## Chlorocebus sabaeus LPCAT3 (Lysophosphatidylcholine acyltransferase 3) [A0A0D9RCM8]

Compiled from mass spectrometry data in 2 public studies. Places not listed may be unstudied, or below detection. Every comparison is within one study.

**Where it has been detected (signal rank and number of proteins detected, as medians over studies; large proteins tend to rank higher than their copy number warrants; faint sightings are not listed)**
  COS-7 cells: no. 4000 of 7900 (1 study)
  Vero E6 cells: no. 4100 of 6100 (1 study)
  Vero E6 cells (Chlorocebus sabaeus with Severe acute respiratory syndrome coronavirus 2): no. 4100 of 6100 (1 study)